== RBBP9 (Serine hydrolase RBBP9), Homo sapiens [O75884] (entries 1 to 294 of 589) ==

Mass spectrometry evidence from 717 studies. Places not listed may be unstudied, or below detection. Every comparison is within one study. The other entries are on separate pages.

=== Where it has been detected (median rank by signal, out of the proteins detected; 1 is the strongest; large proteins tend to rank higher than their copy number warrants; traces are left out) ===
• anterior lens capsule [no. 810 of 5500 (1 study)]
• retinal pigment epithelium [no. 990 of 7100 (1 study)]
• brainstem [no. 780 of 4000 (1 study)]
• olfactory mucosa [no. 760 of 3300 (1 study)]
• skin tumor [no. 1100 of 6500 (1 study)]
• MDA-MB-415 cells [no. 880 of 4000 (1 study)]
• air-liquid interface bronchial epithelial cultures (Homo sapiens with Rhinovirus C) [no. 620 of 1900 (1 study)]
• germinal vesicle oocytes [no. 1100 of 6000 (1 study)]
• patient-derived glioblastoma cells [no. 910 of 4100 (1 study)]
• NCI-H660 cells [no. 1400 of 9500 (1 study)]
• lymph node [no. 660 of 2000 (1 study)]
• articular chondrocytes [no. 1200 of 7200 (1 study)]
• prostate cancer organoids [no. 1200 of 7100 (1 study)]
• tear fluid [no. 820 of 3000 (5 studies, 600 to 1400)]
• high-grade glioma [no. 1000 of 4600 (1 study)]
• Flp-In 293 cells [no. 1300 of 7700 (1 study)]
• aortic valve [no. 970 of 3800 (1 study)]
• brain [no. 1100 of 4700 (3 studies, 880 to 2700)]
• RCC4 cells [no. 1300 of 6300 (1 study)]
• LS1034 cells [no. 1400 of 7900 (1 study)]
• thyroid gland [no. 1000 of 4100 (2 studies, 790 to 1300)]
• medulloblastoma tumor [no. 1500 of 8300 (1 study)]
• primary hepatocytes [no. 1200 of 4900 (3 studies)]
• iPSC-derived midbrain dopaminergic neurons [no. 1400 of 6800 (2 studies, 880 to 2000)]
• OV81.2 cells [no. 1500 of 7200 (1 study)]
• thyroid [no. 760 of 1900 (1 study)]
• upper respiratory tract swabs (Homo sapiens with Severe acute respiratory syndrome coronavirus 2) [no. 610 of 1200 (1 study)]
• ovarian tumor [no. 1500 of 7300 (3 studies, 1400 to 3000)]
• prostate tumor orthograft (Homo sapiens with Mus musculus) [no. 980 of 3000 (1 study)]
• blastocyst [no. 1400 of 5800 (1 study)]
• stratum corneum [no. 1100 of 3500 (1 study)]
• femoral artery [no. 1100 of 3600 (1 study)]
• HepG2 cells [no. 1600 of 7200 (15 studies, middle half 1100 to 1900)]
• 1321N1 cells [no. 1900 of 11000 (1 study)]
• prostate cancer cells [no. 1800 of 9600 (1 study)]
• A549-ACE2 cells (Homo sapiens with Severe acute respiratory syndrome-related coronavirus) [no. 1400 of 5700 (1 study)]
• Merkel cell carcinoma xenograft tumor (Homo sapiens with Mus musculus) [no. 2000 of 11000 (1 study)]
• olfactory bulb [no. 1100 of 3000 (2 studies, 660 to 1500)]
• 2-cell embryo [no. 1600 of 6100 (1 study)]
• Caki-2 cells [no. 1200 of 3300 (1 study)]
• KURAMOCHI cells [no. 1500 of 5100 (1 study)]
• C3A cells [no. 1200 of 3400 (1 study)]
• CD4+CCR6+ T cells [no. 1500 of 5000 (1 study)]
• LP-1 cells [no. 1900 of 8100 (1 study)]
• brain endothelial cells [no. 2000 of 8500 (1 study)]
• bronchoalveolar lavage fluid [no. 950 of 2000 (3 studies, 580 to 2300)]
• lung endothelial cells [no. 2000 of 8500 (1 study)]
• aortic endothelial cells [no. 2000 of 8600 (1 study)]
• OVSAHO cells [no. 1500 of 5000 (1 study)]
• aortic smooth muscle cells [no. 1600 of 5300 (1 study)]
• liver [no. 1500 of 4800 (17 studies, middle half 1300 to 2300)]
• BxPC-3 cells [no. 1300 of 3300 (3 studies, 1300 to 1600)]
• liver endothelial cells [no. 2000 of 8400 (1 study)]
• SK-OV-3 cells [no. 1600 of 4900 (2 studies, 1100 to 2000)]
• iPSC-derived cardiomyocytes [no. 1800 of 6400 (4 studies, 610 to 3800)]
• QBI-293 cells [no. 1900 of 7000 (1 study)]
• NIH:OVCAR-3 cells [no. 1600 of 4900 (1 study)]
• cardiac endothelial cells [no. 2100 of 8400 (1 study)]
• mobilized peripheral blood CD34+ cells [no. 2100 of 8300 (1 study)]
• LNCaP cells [no. 1800 of 6400 (4 studies, 870 to 2300)]
• ECRF24 cells [no. 1300 of 3300 (1 study)]
• CaOV3 cells [no. 1600 of 5000 (1 study)]
• endothelial colony forming cells [no. 2100 of 8300 (1 study)]
• SK-MEL-28 cells [no. 2400 of 11000 (1 study)]
• T47D cells [no. 1800 of 5900 (3 studies, 1500 to 2900)]
• medulloblastoma [no. 2000 of 7700 (2 studies, 1400 to 2600)]
• A-498 cells [no. 1700 of 5300 (2 studies, 930 to 2500)]
• ACHN cells [no. 1400 of 3400 (1 study)]
• endometrium [no. 1500 of 4000 (1 study)]
• blood outgrowth endothelial cells [no. 2100 of 8300 (1 study)]
• WaGa cells (Homo sapiens with Merkel cell polyomavirus) [no. 1500 of 4200 (1 study)]
• organotypic epidermis [no. 1900 of 6700 (1 study)]
• hepatocytes [no. 1500 of 4100 (7 studies, 1000 to 3000)]
• kidney endothelial cells [no. 2200 of 8500 (1 study)]
• HEK293 Flp-In cells [no. 2200 of 8400 (1 study)]
• PeTa cells [no. 1500 of 3700 (1 study)]
• lung [no. 2100 of 7300 (4 studies, 1700 to 3300)]
• MelJuSo cells [no. 2000 of 6700 (1 study)]
• urine [no. 1100 of 2100 (2 studies, 1000 to 1200)]
• activated CD4+ T cells [no. 1400 of 3400 (1 study)]
• induced regulatory T cells [no. 1400 of 3500 (1 study)]
• iPSC-derived dopaminergic neurons [no. 2300 of 8800 (1 study)]
• kidney tubulointerstitium [no. 2000 of 6800 (1 study)]
• double-positive cells [no. 1900 of 5800 (1 study)]
• prostate [no. 1700 of 4700 (2 studies, 1100 to 2200)]
• naive pluripotent stem cells [no. 1600 of 4300 (1 study)]
• telencephalic organoids [no. 1900 of 5900 (1 study)]
• bile [no. 1100 of 2000 (2 studies, 1100 to 1200)]
• exocrine pancreas [no. 1900 of 5800 (2 studies, 1600 to 2300)]
• A549 cells [no. 2100 of 6700 (20 studies, middle half 1800 to 3200)]
• dorsolateral prefrontal cortex [no. 1300 of 2800 (1 study)]
• cardiac organoids [no. 1800 of 5200 (2 studies, 1800 to 1900)]
• memory T cells [no. 1900 of 5500 (1 study)]
• HCC1937 cells [no. 1600 of 4100 (1 study)]
• QH cells [no. 1500 of 3500 (1 study)]
• lung tumor [no. 1900 of 5700 (4 studies, 1400 to 2100)]
• NCI-H292 cells [no. 2000 of 6000 (1 study)]
• SK-BR-3 cells [no. 1700 of 4500 (2 studies, 1200 to 2300)]
• LS180 cells [no. 2700 of 11000 (1 study)]
• BT-474 cells [no. 2400 of 8000 (2 studies, 1300 to 3400)]
• neutrophils [no. 1900 of 5000 (1 study)]
• glioma stem cells [no. 2500 of 8500 (2 studies, 2100 to 2800)]
• Caco-2 cells [no. 1900 of 4900 (6 studies, 320 to 3900)]
• epidermis of skin equivalent [no. 1600 of 3700 (1 study)]
• epidermis [no. 1400 of 2600 (1 study)]
• differentiated neural progenitor cells [no. 2100 of 5900 (1 study)]
• neural progenitor cells [no. 2300 of 7300 (3 studies, 1500 to 3600)]
• SCaBER cells [no. 2000 of 5400 (1 study)]
• white matter [no. 2000 of 5200 (2 studies, 1500 to 2400)]
• colorectal adenoma [no. 2200 of 6300 (2 studies, 1900 to 2400)]
• neurons [no. 2100 of 5800 (1 study)]
• NBL-S cells [no. 1700 of 3900 (1 study)]
• JHOC-5 cells [no. 2300 of 6900 (2 studies, 1600 to 3000)]
• colon organoids [no. 1900 of 4800 (2 studies, 750 to 3100)]
• left atrium [no. 2000 of 5300 (1 study)]
• breast tumor [no. 1800 of 4400 (4 studies, 1500 to 3200)]
• pancreatic tumor [no. 2500 of 8200 (2 studies, 2400 to 2600)]
• MDA-MB-468 cells [no. 2300 of 6700 (3 studies, 2000 to 2300)]
• HPAF-II cells [no. 1300 of 2300 (2 studies, 1100 to 1600)]
• breast [no. 2300 of 6600 (2 studies, 1700 to 2800)]
• skin [no. 1600 of 3400 (7 studies, 1000 to 2800)]
• lymphoma cell lines [no. 2700 of 9100 (1 study)]
• BT-20 cells [no. 1800 of 4000 (1 study)]
• A2780 cells [no. 2400 of 7300 (3 studies, 2000 to 3400)]
• pancreatic islets [no. 1900 of 4700 (3 studies, 1900 to 2200)]
• LPS141 cells [no. 2300 of 6600 (1 study)]
• jejunal enterocytes [no. 2200 of 6200 (1 study)]
• cultured adipocytes [no. 2200 of 6000 (1 study)]
• synovial membrane [no. 2400 of 7000 (1 study)]
• HGEK-16 gingival keratinocytes (Homo sapiens with Aggregatibacter aphrophilus) [no. 1600 of 3300 (1 study)]
• iPSC-derived astrocytes [no. 2300 of 6900 (3 studies, 1500 to 3200)]
• bronchial epithelial cells [no. 2100 of 5500 (1 study)]
• skin organoid epidermis [no. 2400 of 7100 (1 study)]
• A549 cells (Homo sapiens with Influenza B virus) [no. 2100 of 5300 (1 study)]
• honeycomb cyst airway [no. 1700 of 3500 (1 study)]
• SK-MEL-147 cells [no. 2600 of 8000 (1 study)]
• N/TERT keratinocytes [no. 2000 of 4700 (1 study)]
• oocytes [no. 1300 of 1900 (1 study)]
• liver spheroids [no. 2200 of 5900 (1 study)]
• T24 cells [no. 2600 of 7700 (2 studies, 2200 to 2900)]
• nasal epithelium ALI culture [no. 1900 of 4300 (1 study)]
• HPAC cells [no. 2300 of 6100 (1 study)]
• pancreatic duct-like organoids [no. 2100 of 5200 (2 studies, 1900 to 2300)]
• HFF-1 cells [no. 2400 of 6500 (2 studies, 1800 to 3000)]
• cerebral organoids [no. 2300 of 6100 (5 studies, 2200 to 3300)]
• A549-ACE2 cells (Homo sapiens with Severe acute respiratory syndrome coronavirus 2) [no. 2200 of 5400 (2 studies, 1400 to 3000)]
• leukemic stem/progenitor cells [no. 2600 of 7800 (1 study)]
• pancreatic ductal adenocarcinoma xenograft (Homo sapiens with Mus musculus) [no. 1600 of 2800 (1 study)]
• peripheral blood leukocytes [no. 1900 of 4100 (1 study)]
• monocyte-derived macrophages [no. 2200 of 5700 (2 studies, 2200 to 2300)]
• sperm [no. 2100 of 5000 (5 studies, 1200 to 3500)]
• bronchial epithelial cells (Homo sapiens with Severe acute respiratory syndrome-related coronavirus) [no. 2200 of 5400 (1 study)]
• HGEK-16 gingival keratinocytes [no. 1700 of 3100 (1 study)]
• nasal epithelium ALI culture (Homo sapiens with Severe acute respiratory syndrome coronavirus 2) [no. 2000 of 4300 (1 study)]
• HGEK-16 gingival keratinocytes (Homo sapiens with Aggregatibacter aphrophilus with Aggregatibacter actinomycetemcomitans) [no. 1700 of 3300 (1 study)]
• bronchial epithelial cells (Homo sapiens with Severe acute respiratory syndrome coronavirus 2) [no. 2200 of 5400 (1 study)]
• visceral adipose tissue [no. 1500 of 2500 (1 study)]
• PEER cells [no. 1800 of 3400 (1 study)]
• naive T cells [no. 2200 of 5400 (1 study)]
• SK-N-SH cells (Homo sapiens with Severe acute respiratory syndrome coronavirus 2) [no. 2100 of 4600 (1 study)]
• OVCAR-3 cells [no. 2800 of 8700 (2 studies, 1900 to 3700)]
• SH-SY5Y cells [no. 2600 of 7500 (12 studies, middle half 2300 to 3200)]
• mammary epithelial and breast cancer cell lines [no. 2000 of 4300 (1 study)]
• left ventricle [no. 2200 of 5000 (3 studies, 1700 to 2300)]
• mesenchymal stem cells [no. 2600 of 7500 (1 study)]
• interventricular septum [no. 2300 of 5400 (1 study)]
• HGEK-16 gingival keratinocytes (Homo sapiens with Aggregatibacter actinomycetemcomitans) [no. 1800 of 3300 (1 study)]
• ES-2 cells [no. 2100 of 4800 (1 study)]
• liver metastasis [no. 2600 of 7000 (1 study)]
• SW48 cells [no. 1800 of 3400 (1 study)]
• SK-MEL-2 cells [no. 2500 of 6600 (1 study)]
• NCI-H2030 cells [no. 2300 of 5600 (2 studies, 2300 to 2400)]
• IGROV1 cells [no. 2200 of 5200 (1 study)]
• pancreas [no. 2500 of 6200 (3 studies, 2200 to 2500)]
• A549-ACE2 cells [no. 2300 of 5400 (2 studies, 1500 to 3000)]
• HPDE cells [no. 1600 of 2500 (1 study)]
• HepAD38 cells [no. 2100 of 4400 (1 study)]
• heart [no. 2000 of 4200 (1 study)]
• kidney cortex [no. 2100 of 4600 (2 studies, 1700 to 2600)]
• SKOV3-IP1 cells [no. 2500 of 6300 (1 study)]
• blood neutrophils [no. 2000 of 4000 (4 studies, 1400 to 2600)]
• substantia nigra [no. 2300 of 5200 (1 study)]
• choroid plexus organoids [no. 2500 of 6300 (1 study)]
• T-ALL cells [no. 2700 of 7500 (1 study)]
• melanoma [no. 2700 of 7300 (3 studies, 1300 to 3600)]
• PC-3 cells [no. 2600 of 6600 (8 studies, middle half 1900 to 2900)]
• HBEC3-KT cells [no. 2200 of 4600 (1 study)]
• left ventricle myocardium [no. 1600 of 2700 (1 study)]
• A549 cells (Homo sapiens with Influenza A virus) [no. 2700 of 7100 (4 studies, 1600 to 5600)]
• HSB-2 cells [no. 1800 of 3300 (1 study)]
• adrenal medulla [no. 1600 of 2400 (1 study)]
• HCCLM3 cells [no. 2400 of 5800 (1 study)]
• NB1 cells [no. 2900 of 8300 (2 studies, 2000 to 3800)]
• kidney [no. 1900 of 3600 (6 studies, 1300 to 3600)]
• synovial fibroblasts [no. 2500 of 6000 (1 study)]
• iPSC-derived myoblasts [no. 2400 of 5700 (1 study)]
• medulla oblongata [no. 1700 of 2900 (1 study)]
• nasal mucosa [no. 2000 of 4000 (1 study)]
• 22Rv1 cells [no. 2300 of 5100 (4 studies, 1300 to 3400)]
• LOUCY cells [no. 2000 of 3600 (1 study)]
• cartilage chondrocytes [no. 1800 of 3100 (1 study)]
• colon cancer cells [no. 2600 of 6100 (1 study)]
• A549 cells (Homo sapiens with Severe acute respiratory syndrome coronavirus 2) [no. 2200 of 4500 (3 studies, 2200 to 4200)]
• iPSC-derived retinal pigment epithelium [no. 2900 of 7600 (1 study)]
• hepatocyte spheroids [no. 1900 of 3400 (2 studies, 1800 to 2000)]
• VCaP cells [no. 2600 of 6300 (2 studies, 2400 to 2800)]
• macrophages [no. 2100 of 3900 (1 study)]
• PSN1 cells [no. 3100 of 8900 (1 study)]
• KARPAS-45 cells [no. 1900 of 3400 (1 study)]
• OPM-2 cells [no. 3000 of 8100 (1 study)]
• AsPC-1 cells [no. 2500 of 5300 (2 studies, 2100 to 2800)]
• lentoid bodies [no. 3100 of 8700 (1 study)]
• KM12C cells [no. 2800 of 6800 (1 study)]
• urinary bladder [no. 2300 of 4600 (1 study)]
• colorectal tumor [no. 2100 of 4000 (3 studies, 1500 to 2200)]
• HEK293 cells [no. 2800 of 6800 (31 studies, middle half 2100 to 3500)]
• brain organoids (Homo sapiens with Oropouche virus) [no. 2400 of 5200 (1 study)]
• Jurkat cells [no. 2800 of 6700 (12 studies, middle half 2300 to 3000)]
• Panc-1 cells [no. 2800 of 6600 (5 studies, 2000 to 3600)]
• blood [no. 2000 of 3400 (1 study)]
• urothelial tumor cells [no. 2100 of 3700 (1 study)]
• HUVEC-CS cells [no. 2600 of 5900 (1 study)]
• A375 cells [no. 2800 of 6500 (8 studies, middle half 2500 to 3100)]
• COR-L24 cells [no. 3200 of 8500 (1 study)]
• cancer-associated fibroblasts [no. 2800 of 6700 (2 studies, 1800 to 3800)]
• JeKo-1 cells [no. 2600 of 5500 (1 study)]
• microglia [no. 2900 of 7200 (1 study)]
• pluripotent stem cell-derived neurons [no. 2200 of 4100 (1 study)]
• kidney organoids [no. 2100 of 3800 (2 studies, 2000 to 2300)]
• cortical organoids [no. 2400 of 4900 (3 studies, 1900 to 2600)]
• SNU-387 cells [no. 2800 of 6300 (2 studies, 2700 to 2800)]
• right atrium [no. 2500 of 5200 (2 studies, 2200 to 2800)]
• PL45 cells [no. 1700 of 2500 (1 study)]
• frontal cortex [no. 2200 of 4100 (3 studies, 1700 to 2900)]
• colorectal cancer organoid cells [no. 2400 of 4700 (2 studies, 1300 to 3400)]
• HUVEC [no. 3000 of 7500 (4 studies, 1700 to 3900)]
• HMEC-1 cells [no. 2000 of 3300 (1 study)]
• urothelial tumoroids [no. 2100 of 3800 (1 study)]
• pheochromocytoma cells [no. 2100 of 3600 (1 study)]
• transplanted colon organoids [no. 2400 of 4700 (1 study)]
• HFFF-TERT fibroblasts (Homo sapiens with human cytomegalovirus) [no. 2600 of 5800 (1 study)]
• U251 cells [no. 2800 of 6600 (2 studies, 2400 to 3200)]
• gingival fibroblasts (Homo sapiens with Human alphaherpesvirus 1) [no. 2500 of 5200 (1 study)]
• umbilical vein endothelial cells [no. 2800 of 6500 (1 study)]
• MDA-MB-231 cells [no. 2500 of 5300 (20 studies, middle half 2100 to 3200)]
• LM3 cells [no. 2500 of 5300 (1 study)]
• Hs 766T cells [no. 1800 of 2700 (1 study)]
• SW620 cells [no. 3000 of 7300 (2 studies, 2700 to 3300)]
• bone marrow mesenchymal progenitor cells [no. 2100 of 3500 (1 study)]
• EBC-1 cells [no. 3000 of 7100 (1 study)]
• CCRF-CEM cells [no. 2100 of 3600 (1 study)]
• meibomian gland carcinoma cells [no. 2200 of 3800 (1 study)]
• stem cell-derived cardiomyocyte aggregates [no. 2200 of 4000 (1 study)]
• NCI-H1975 cells [no. 3100 of 7900 (1 study)]
• MCF-7 cells [no. 2900 of 6500 (18 studies, middle half 2000 to 3400)]
• cholangiocytes [no. 3100 of 7500 (1 study)]
• T cells [no. 2600 of 5300 (2 studies, 2400 to 2800)]
• soleus muscle [no. 2700 of 5800 (1 study)]
• dental pulp stem cells [no. 2400 of 4400 (1 study)]
• right ventricle myocardium [no. 1800 of 2600 (1 study)]
• induced neurons [no. 3000 of 6900 (4 studies, 2100 to 4300)]
• LGG275 astrocytoma cells [no. 2600 of 5300 (1 study)]
• RPE1 cells [no. 2600 of 5100 (2 studies, 2300 to 2800)]
• IMR-90 cells [no. 3100 of 7500 (1 study)]
• HLE-B3 cells [no. 2500 of 4600 (1 study)]
• placenta barrier model [no. 3000 of 7000 (1 study)]
• iPSC-derived midbrain progenitor cells [no. 3000 of 6700 (1 study)]
• Huh7 cells [no. 3100 of 7500 (8 studies, middle half 2500 to 3900)]
• midbrain organoids [no. 2900 of 6300 (1 study)]
• PNT1A cells [no. 2700 of 5300 (1 study)]
• myotubes [no. 2500 of 4800 (1 study)]
• RPMI-8226 cells [no. 2900 of 6200 (2 studies, 2500 to 3200)]
• Caki-1 cells [no. 2100 of 3400 (1 study)]
• skin fibroblasts [no. 2500 of 4500 (4 studies, 2100 to 3100)]
• iPSC-derived astrocytes (Homo sapiens with JC polyomavirus) [no. 3200 of 7600 (1 study)]
• dermal fibroblasts [no. 2800 of 5800 (7 studies, 830 to 4100)]
• U2OS cells [no. 3200 of 7400 (9 studies, middle half 2700 to 3900)]
• hippocampus [no. 2400 of 4100 (2 studies, 2300 to 2500)]
• HEK293T cells [no. 3100 of 7000 (18 studies, middle half 2000 to 3500)]
• cardiac fibroblasts [no. 2300 of 3900 (1 study)]
• SeAx cells [no. 2200 of 3500 (1 study)]
• mesangial cells [no. 3100 of 6800 (1 study)]
• Panc 10.05 cells [no. 2700 of 5500 (1 study)]
• iPSC-derived neurons [no. 3200 of 7500 (4 studies, 1600 to 4200)]
• DLD-1 cells [no. 3600 of 9300 (2 studies, 3300 to 3900)]
• bone marrow mesenchymal stromal cells [no. 2800 of 5800 (1 study)]
• AC16 cells (Homo sapiens with Severe acute respiratory syndrome coronavirus 2) [no. 2500 of 4400 (1 study)]
• HMy2.C1R cells [no. 3300 of 7700 (1 study)]
• iPSC-derived microglia [no. 3000 of 6700 (2 studies, 2800 to 3300)]
• MM.1S cells [no. 3100 of 6800 (5 studies, 2000 to 5300)]
• KM12SM cells [no. 3000 of 6700 (1 study)]
• UM-UC-3 cells [no. 2400 of 4100 (2 studies, 1500 to 3300)]
• colon [no. 2900 of 5800 (2 studies, 2400 to 3300)]
• BT40 cells [no. 2600 of 4600 (1 study)]